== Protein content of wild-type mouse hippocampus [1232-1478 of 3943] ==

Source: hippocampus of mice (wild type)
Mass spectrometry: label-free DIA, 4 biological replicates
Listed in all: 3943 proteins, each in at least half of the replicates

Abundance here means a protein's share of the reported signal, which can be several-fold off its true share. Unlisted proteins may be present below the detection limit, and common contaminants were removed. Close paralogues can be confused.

Adenylosuccinate lyase (Adsl) [P54822]: 79 ppm; Sterol carrier protein 2 (Scp2) [P32020]: 79 ppm; Coatomer subunit gamma-1 (Copg1) [Q9QZE5]: 79 ppm; RNA polymerase II-associated protein 3 (Rpap3) [Q9D706]: 79 ppm; 5'-nucleotidase domain-containing protein 3 (Nt5dc3) [Q3UHB1]: 79 ppm; Beta-enolase (Eno3) [P21550]: 79 ppm; Protein diaphanous homolog 1 (Diaph1) [O08808]: 79 ppm; Copine-7 (Cpne7) [Q0VE82]: 78 ppm; Plastin-1 (Pls1) [Q3V0K9]: 78 ppm; Ubiquitin carboxyl-terminal hydrolase 15 (Usp15) [Q8R5H1]: 78 ppm; Sorting nexin-27 (Snx27) [Q3UHD6]: 78 ppm; E3 ubiquitin-protein ligase RNF14 (Rnf14) [Q9JI90]: 78 ppm; Protein phosphatase 1H (Ppm1h) [Q3UYC0]: 78 ppm; Programmed cell death protein 10 (Pdcd10) [Q8VE70]: 78 ppm; Phosphatidylinositol-3-phosphate phosphatase MTMR1 (Mtmr1) [Q9Z2C4]: 78 ppm; Signal recognition particle subunit SRP72 (Srp72) [F8VQC1]: 78 ppm; Plasma membrane calcium-transporting ATPase 2 (Atp2b2) [Q9R0K7]: 78 ppm; Protein PALS2 (Pals2) [Q9JLB0]: 78 ppm; Serine/threonine-protein kinase DCLK2 (Dclk2) [Q6PGN3]: 78 ppm.
EPM2A-interacting protein 1 (Epm2aip1) [Q8VEH5]: 77 ppm; Large ribosomal subunit protein uL4 (Rpl4) [Q9D8E6]: 77 ppm; Glycogen synthase kinase-3 alpha (Gsk3a) [Q2NL51]: 77 ppm; Small ribosomal subunit protein eS10 (Rps10) [P63325]: 77 ppm; Serine/threonine-protein phosphatase 6 regulatory subunit 2 (Ppp6r2) [Q8R3Q2]: 77 ppm; Eukaryotic translation initiation factor 1 (Eif1) [P48024]: 77 ppm; Galectin-related protein (Lgalsl) [Q8VED9]: 77 ppm; CLIP-associating protein 2 (Clasp2) [Q8BRT1]: 77 ppm; A-type potassium channel modulatory protein DPP6 (Dpp6) [Q9Z218]: 77 ppm; ATP-dependent RNA helicase DDX3X (Ddx3x) [Q62167]: 77 ppm; Rab3 GTPase-activating protein non-catalytic subunit (Rab3gap2) [Q8BMG7]: 77 ppm; Mitochondrial import inner membrane translocase subunit TIM44 (Timm44) [O35857]: 77 ppm; Serine/threonine-protein kinase mTOR (Mtor) [Q9JLN9]: 77 ppm; Ataxin-10 (Atxn10) [P28658]: 77 ppm; Voltage-gated potassium channel subunit beta-2 (Kcnab2) [P62482]: 76 ppm; Serine/threonine-protein phosphatase 2A 56 kDa regulatory subunit alpha isoform (Ppp2r5a) [Q6PD03]: 76 ppm; Ras and Rab interactor 1 (Rin1) [Q921Q7]: 76 ppm; 1-acyl-sn-glycerol-3-phosphate acyltransferase gamma (Agpat3) [Q9D517]: 76 ppm; Phosphoenolpyruvate carboxykinase [GTP], mitochondrial (Pck2) [Q8BH04]: 76 ppm.
Cytoplasmic phosphatidylinositol transfer protein 1 (Pitpnc1) [Q8K4R4]: 76 ppm; DnaJ homolog subfamily B member 4 (Dnajb4) [Q9D832]: 76 ppm; Endothelial differentiation-related factor 1 (Edf1) [Q9JMG1]: 76 ppm; Elongation factor Ts, mitochondrial (Tsfm) [Q9CZR8]: 76 ppm; C-Jun-amino-terminal kinase-interacting protein 4 (Spag9) [Q58A65]: 76 ppm; Casein kinase II subunit alpha' (Csnk2a2) [O54833]: 76 ppm; Eukaryotic translation initiation factor 2 subunit 1 (Eif2s1) [Q6ZWX6]: 76 ppm; Asparagine synthetase [glutamine-hydrolyzing] (Asns) [Q61024]: 76 ppm; E3 ubiquitin-protein ligase UBR4 (Ubr4) [A2AN08]: 76 ppm; Complement C1q subcomponent subunit A (C1qa) [P98086]: 75 ppm; NADP-dependent malic enzyme, mitochondrial (Me3) [Q8BMF3]: 75 ppm; Probable ATP-dependent RNA helicase DDX17 (Ddx17) [Q501J6]: 75 ppm; Protein O-GlcNAcase (Oga) [Q9EQQ9]: 75 ppm; Selenoprotein W (Selenow) [P63300]: 75 ppm; Nicotinamide phosphoribosyltransferase (Nampt) [Q99KQ4]: 75 ppm; Histone-lysine N-methyltransferase 2A (Kmt2a) [P55200]: 75 ppm; E3 ubiquitin-protein ligase TRIM9 (Trim9) [Q8C7M3]: 75 ppm; Protein S100-A13 (S100a13) [P97352]: 75 ppm; Neuronal growth regulator 1 (Negr1) [Q80Z24]: 75 ppm.
Calcium/calmodulin-dependent protein kinase kinase 2 (Camkk2) [Q8C078]: 74 ppm; Tumor susceptibility gene 101 protein (Tsg101) [Q61187]: 74 ppm; Serine/arginine-rich splicing factor 1 (Srsf1) [Q6PDM2]: 74 ppm; Heterogeneous nuclear ribonucleoprotein Q (Syncrip) [Q7TMK9]: 74 ppm; Adhesion G protein-coupled receptor L1 (Adgrl1) [Q80TR1]: 74 ppm; Arylsulfatase B (Arsb) [P50429]: 74 ppm; Valine--tRNA ligase (Vars1) [Q9Z1Q9]: 74 ppm; A-kinase anchor protein 10, mitochondrial (Akap10) [O88845]: 74 ppm; Prostamide/prostaglandin F synthase (Prxl2b) [Q9DB60]: 74 ppm; N-acetylneuraminate-9-phosphate synthase (Nans) [Q99J77]: 74 ppm; Exocyst complex component 7 (Exoc7) [O35250]: 74 ppm; Lysine--tRNA ligase (Kars1) [Q99MN1]: 74 ppm; Signal peptidase complex catalytic subunit SEC11C (Sec11c) [Q9D8V7]: 73 ppm; Murinoglobulin-1 (Mug1) [P28665]: 73 ppm; DNA repair nuclease/redox regulator APEX1 (Apex1) [P28352]: 73 ppm; Very-long-chain 3-oxoacyl-CoA reductase (Hsd17b12) [O70503]: 73 ppm; Insulin-degrading enzyme (Ide) [Q9JHR7]: 73 ppm; Transmembrane protein 263 (Tmem263) [Q9DAM7]: 73 ppm; Sulfotransferase 4A1 (Sult4a1) [P63046]: 73 ppm.
Nuclear transport factor 2 (Nutf2) [P61971]: 73 ppm; Trifunctional enzyme subunit alpha, mitochondrial (Hadha) [Q8BMS1]: 73 ppm; Eukaryotic translation initiation factor 2 subunit 2 (Eif2s2) [Q99L45]: 73 ppm; Glycogen debranching enzyme (Agl) [F8VPN4]: 72 ppm; Calcium-transporting ATPase (Atp2b3) [Q0VF55]: 72 ppm; m7GpppX diphosphatase (Dcps) [Q9DAR7]: 72 ppm; RNA 3'-terminal phosphate cyclase (RtcA) [Q9D7H3]: 72 ppm; Small ribosomal subunit protein uS4 (Rps9) [Q6ZWN5]: 72 ppm; Protein CDV3 (Cdv3) [Q4VAA2]: 72 ppm; Enoyl-[acyl-carrier-protein] reductase, mitochondrial (Mecr) [Q9DCS3]: 72 ppm; cAMP-regulated phosphoprotein 19 (Arpp19) [P56212]: 72 ppm; SUMO-activating enzyme subunit 1 (Sae1) [Q9R1T2]: 72 ppm; Eukaryotic translation initiation factor 3 subunit D (Eif3d) [O70194]: 72 ppm; Nucleolysin TIAR (Tial1) [P70318]: 72 ppm; Deaminated glutathione amidase (Nit1) [Q8VDK1]: 72 ppm; Short/branched chain specific acyl-CoA dehydrogenase, mitochondrial (Acadsb) [Q9DBL1]: 72 ppm; Peripheral plasma membrane protein CASK (Cask) [O70589]: 72 ppm; Caytaxin (Atcay) [Q8BHE3]: 71 ppm; Importin subunit alpha-3 (Kpna4) [O35343]: 71 ppm.
Rap1 GTPase-activating protein 2 (Rap1gap2) [Q5SVL6]: 71 ppm; Eukaryotic translation initiation factor 3 subunit J-A (Eif3j1) [Q3UGC7]: 71 ppm; Mitogen-activated protein kinase 8 (Mapk8) [Q91Y86]: 71 ppm; Dedicator of cytokinesis protein 4 (Dock4) [P59764]: 71 ppm; Syntaxin-binding protein 6 (Stxbp6) [Q8R3T5]: 71 ppm; Branched-chain-amino-acid aminotransferase, mitochondrial (Bcat2) [O35855]: 71 ppm; Eukaryotic translation initiation factor 4 gamma 2 (Eif4g2) [Q62448]: 71 ppm; Actin-related protein 10 (Actr10) [Q9QZB7]: 71 ppm; Ataxin-2-like protein (Atxn2l) [Q7TQH0]: 71 ppm; 3-phosphoinositide-dependent protein kinase 1 (Pdpk1) [Q9Z2A0]: 71 ppm; Claudin-11 (Cldn11) [Q60771]: 71 ppm; E3 ubiquitin-protein ligase PPP1R11 (Ppp1r11) [Q8K1L5]: 71 ppm; Beta-adrenergic receptor kinase 1 (Grk2) [Q99MK8]: 70 ppm; Protein kinase C delta type (Prkcd) [P28867]: 70 ppm; Prostaglandin reductase 2 (Ptgr2) [Q8VDQ1]: 70 ppm; Protein FAM98B (Fam98b) [Q80VD1]: 70 ppm; Perilipin-3 (Plin3) [Q9DBG5]: 70 ppm; Serine/threonine-protein kinase SIK3 (Sik3) [Q6P4S6]: 70 ppm; Dynactin subunit 3 (Dctn3) [Q9Z0Y1]: 70 ppm.
Eukaryotic translation initiation factor 4 gamma 3 (Eif4g3) [Q80XI3]: 70 ppm; Protein arginine N-methyltransferase 5 (Prmt5) [Q8CIG8]: 70 ppm; Histone H2B type 1-A (H2bc1) [P70696]: 70 ppm; Afadin (Afdn) [Q9QZQ1]: 70 ppm; Adenylate kinase 4, mitochondrial (Ak4) [Q9WUR9]: 70 ppm; Protein phosphatase 1 regulatory subunit 1B (Ppp1r1b) [Q60829]: 69 ppm; UBX domain-containing protein 6 (Ubxn6) [Q99PL6]: 69 ppm; Non-histone chromosomal protein HMG-17 (Hmgn2) [P09602]: 69 ppm; WD repeat-containing protein 47 (Wdr47) [Q8CGF6]: 69 ppm; Phosphoribosylformylglycinamidine synthase (Pfas) [Q5SUR0]: 69 ppm; Regulator of G-protein signaling 14 (Rgs14) [P97492]: 69 ppm; Gamma-glutamylcyclotransferase (Ggct) [Q9D7X8]: 69 ppm; KIF-binding protein (Kifbp) [Q6ZPU9]: 69 ppm; Cell adhesion molecule 3 (Cadm3) [Q99N28]: 69 ppm; Ras-related protein Rab-18 (Rab18) [P35293]: 69 ppm; Phosphatidylinositol 3,4,5-trisphosphate-dependent Rac exchanger 1 protein (Prex1) [Q69ZK0]: 69 ppm; Ganglioside-induced differentiation-associated protein 1-like 1 (Gdap1l1) [Q8VE33]: 69 ppm; Phosphatidate cytidylyltransferase 2 (Cds2) [Q99L43]: 69 ppm; Flavin reductase (NADPH) (Blvrb) [Q923D2]: 69 ppm.
Nucleoprotein TPR (Tpr) [F6ZDS4]: 69 ppm; Zinc finger Ran-binding domain-containing protein 2 (Zranb2) [Q9R020]: 69 ppm; Far upstream element-binding protein 2 (Khsrp) [Q3U0V1]: 69 ppm; Small ribosomal subunit protein eS6 (Rps6) [P62754]: 69 ppm; Guanine nucleotide-binding protein G(q) subunit alpha (Gnaq) [P21279]: 68 ppm; Heat shock 70 kDa protein 1B (Hspa1b) [P17879]: 68 ppm; NmrA-like family domain-containing protein 1 (Nmral1) [Q8K2T1]: 68 ppm; Protein S100-B (S100b) [P50114]: 68 ppm; ADP-ribose glycohydrolase MACROD2 (Macrod2) [Q3UYG8]: 68 ppm; Immunoglobulin superfamily member 8 (Igsf8) [Q8R366]: 68 ppm; SUMO-activating enzyme subunit 2 (Uba2) [Q9Z1F9]: 68 ppm; Serine/threonine-protein kinase TAO1 (Taok1) [Q5F2E8]: 68 ppm; Calcium-binding and coiled-coil domain-containing protein 1 (Calcoco1) [Q8CGU1]: 68 ppm; Guanine nucleotide-binding protein-like 1 (Gnl1) [P36916]: 67 ppm; Microtubule-actin cross-linking factor 1, isoforms 1/2/3/4 (Macf1) [Q9QXZ0]: 67 ppm; Coiled-coil domain-containing protein 6 (Ccdc6) [D3YZP9]: 67 ppm; Haloacid dehalogenase-like hydrolase domain-containing protein 3 (Hdhd3) [Q9CYW4]: 67 ppm; Coatomer subunit beta (Copb1) [Q9JIF7]: 67 ppm; Visinin-like protein 1 (Vsnl1) [P62761]: 67 ppm.
Ras-related protein Rap-2b (Rap2b) [P61226]: 67 ppm; Transgelin-2 (Tagln2) [Q9WVA4]: 67 ppm; Serine/threonine-protein kinase B-raf (Braf) [P28028]: 66 ppm; Fructosamine-3-kinase (Fn3k) [Q9ER35]: 66 ppm; Myosin regulatory light chain 12B (Myl12b) [Q3THE2]: 66 ppm; Phenylalanine--tRNA ligase alpha subunit (Farsa) [Q8C0C7]: 66 ppm; Epsin-2 (Epn2) [Q8CHU3]: 66 ppm; Small ribosomal subunit protein uS17 (Rps11) [P62281]: 66 ppm; Vacuolar protein sorting-associated protein 4A (Vps4a) [Q8VEJ9]: 66 ppm; Cathepsin Z (Ctsz) [Q9WUU7]: 66 ppm; ATP synthase F(0) complex subunit g, mitochondrial (Atp5mg) [Q9CPQ8]: 66 ppm; Traf2 and NCK-interacting protein kinase (Tnik) [P83510]: 66 ppm; FHF complex subunit HOOK-interacting protein 1B (Fhip1b) [Q3U2I3]: 66 ppm; Putative RNA-binding protein Luc7-like 2 (Luc7l2) [Q7TNC4]: 66 ppm; Delta-aminolevulinic acid dehydratase (Alad) [P10518]: 65 ppm; Tether containing UBX domain for GLUT4 (Aspscr1) [Q8VBT9]: 65 ppm; Rap guanine nucleotide exchange factor 2 (Rapgef2) [Q8CHG7]: 65 ppm; Heterogeneous nuclear ribonucleoprotein F (Hnrnpf) [Q9Z2X1]: 65 ppm; Protein SEC13 homolog (Sec13) [Q9D1M0]: 65 ppm.
Transportin-3 (Tnpo3) [Q6P2B1]: 65 ppm; Aldehyde dehydrogenase X, mitochondrial (Aldh1b1) [Q9CZS1]: 65 ppm; Protein OSCP1 (Oscp1) [Q8BHW2]: 65 ppm; Eukaryotic translation initiation factor 3 subunit B (Eif3b) [Q8JZQ9]: 65 ppm; ADP-ribosylation factor-binding protein GGA1 (Gga1) [Q8R0H9]: 65 ppm; Talin-1 (Tln1) [P26039]: 65 ppm; Alpha-1-antitrypsin 1-5 (Serpina1e) [Q00898]: 65 ppm; Ribosome-binding protein 1 (Rrbp1) [Q99PL5]: 65 ppm; Ubiquitin-like modifier-activating enzyme 6 (Uba6) [Q8C7R4]: 65 ppm; RAB11-binding protein RELCH (Relch) [Q148V7]: 65 ppm; Acyl-coenzyme A thioesterase 9, mitochondrial (Acot9) [Q9R0X4]: 65 ppm; Calmodulin-regulated spectrin-associated protein 2 (Camsap2) [Q8C1B1]: 65 ppm; Amino acid transporter heavy chain SLC3A2 (Slc3a2) [P10852]: 64 ppm; Matrin-3 (Matr3) [Q8K310]: 64 ppm; Non-selective voltage-gated ion channel VDAC3 (Vdac3) [Q60931]: 64 ppm; Exocyst complex component 6B (Exoc6b) [A6H5Z3]: 64 ppm; NAD kinase 2, mitochondrial (Nadk2) [Q8C5H8]: 64 ppm; Ryanodine receptor 2 (Ryr2) [E9Q401]: 64 ppm; Threonine synthase-like 2 (Thnsl2) [Q80W22]: 64 ppm.
Ribonuclease inhibitor (Rnh1) [Q91VI7]: 64 ppm; NEDD8-activating enzyme E1 catalytic subunit (Uba3) [Q8C878]: 64 ppm; MOB-like protein phocein (Mob4) [Q6PEB6]: 64 ppm; 3-mercaptopyruvate sulfurtransferase (Mpst) [Q99J99]: 64 ppm; Complexin-1 (Cplx1) [P63040]: 63 ppm; Eukaryotic translation initiation factor 3 subunit E (Eif3e) [P60229]: 63 ppm; Poly(A) binding protein, cytoplasmic 1-like 2A (Pabpc1l2b) [A0ABA7IW68]: 63 ppm; Long-chain-fatty-acid--CoA ligase 6 (Acsl6) [Q91WC3]: 63 ppm; Small ribosomal subunit protein eS17 (Rps17) [P63276]: 63 ppm; Pirin (Pir) [Q9D711]: 63 ppm; Dedicator of cytokinesis protein 9 (Dock9) [Q8BIK4]: 63 ppm; BTB/POZ domain-containing protein KCTD12 (Kctd12) [Q6WVG3]: 63 ppm; Kinesin-like protein KIF3A (Kif3a) [P28741]: 63 ppm; Vesicle-trafficking protein SEC22b (Sec22b) [O08547]: 63 ppm; Bridge-like lipid transfer protein family member 3B (Bltp3b) [A2RSJ4]: 63 ppm; Cytochrome c oxidase subunit NDUFA4 (Ndufa4) [Q62425]: 63 ppm; Large ribosomal subunit protein eL6 (Rpl6) [P47911]: 63 ppm; Cytochrome b-c1 complex subunit 1, mitochondrial (Uqcrc1) [Q9CZ13]: 63 ppm; Glutathione synthetase (Gss) [P51855]: 62 ppm.
Protein phosphatase 1 regulatory subunit 14A (Ppp1r14a) [Q91VC7]: 62 ppm; Bifunctional epoxide hydrolase 2 (Ephx2) [P34914]: 62 ppm; Large ribosomal subunit protein uL10 (Rplp0) [P14869]: 62 ppm; Fibronectin type III and SPRY domain-containing protein 1 (Fsd1) [Q7TPM6]: 62 ppm; ATP synthase F(1) complex subunit gamma, mitochondrial (Atp5f1c) [Q91VR2]: 62 ppm; Exocyst complex component 1 (Exoc1) [Q8R3S6]: 62 ppm; 4'-phosphopantetheine phosphatase (Pank4) [Q80YV4]: 62 ppm; Host cell factor 1 (Hcfc1) [Q61191]: 62 ppm; Coiled-coil domain-containing protein 25 (Ccdc25) [Q78PG9]: 62 ppm; Exocyst complex component 5 (Exoc5) [Q3TPX4]: 62 ppm; Solute carrier family 7 member 14 (Slc7a14) [Q8BXR1]: 62 ppm; Leucine--tRNA ligase, cytoplasmic (Lars1) [Q8BMJ2]: 62 ppm; Cytochrome c oxidase subunit 6B1 (Cox6b1) [P56391]: 62 ppm; Mannose-1-phosphate guanylyltransferase catalytic subunit beta (Gmppb) [Q8BTZ7]: 62 ppm; Exocyst complex component 8 (Exoc8) [Q6PGF7]: 62 ppm; Alpha-2-macroglobulin receptor-associated protein (Lrpap1) [P55302]: 62 ppm; Cleavage and polyadenylation specificity factor subunit 6 (Cpsf6) [Q6NVF9]: 62 ppm; Large ribosomal subunit protein eL13 (Rpl13) [P47963]: 62 ppm; Poly(U)-binding-splicing factor PUF60 (Puf60) [Q3UEB3]: 62 ppm.
WD repeat domain phosphoinositide-interacting protein 2 (Wipi2) [Q80W47]: 61 ppm; Myeloid-derived growth factor (Mydgf) [Q9CPT4]: 61 ppm; Glucosidase 2 subunit beta (Prkcsh) [O08795]: 61 ppm; Coatomer subunit alpha (Copa) [Q8CIE6]: 61 ppm; DnaJ homolog subfamily B member 1 (Dnajb1) [Q9QYJ3]: 61 ppm; AP-3 complex subunit sigma-2 (Ap3s2) [Q8BSZ2]: 61 ppm; Intracellular hyaluronan-binding protein 4 (Habp4) [Q9JKS5]: 61 ppm; Zinc phosphodiesterase ELAC protein 1 (Elac1) [Q8VEB6]: 61 ppm; NudC domain-containing protein 3 (Nudcd3) [Q8R1N4]: 61 ppm; Oxaloacetate tautomerase FAHD1, mitochondrial (Fahd1) [Q8R0F8]: 61 ppm; Protein cereblon (Crbn) [Q8C7D2]: 61 ppm; Monoglyceride lipase (Mgll) [O35678]: 61 ppm; Kelch repeat and BTB domain-containing protein 11 (Kbtbd11) [Q8BNW9]: 61 ppm; Ubiquitin-conjugating enzyme E2 K (Ube2k) [P61087]: 61 ppm; Cell cycle and apoptosis regulator protein 2 (Ccar2) [Q8VDP4]: 61 ppm; Dystonin (Dst) [Q91ZU6]: 61 ppm; RuvB-like 2 (Ruvbl2) [Q9WTM5]: 61 ppm; Ras GTPase-activating protein 1 (Rasa1) [E9PYG6]: 61 ppm; ADP-ribose glycohydrolase MACROD1 (Macrod1) [Q922B1]: 61 ppm.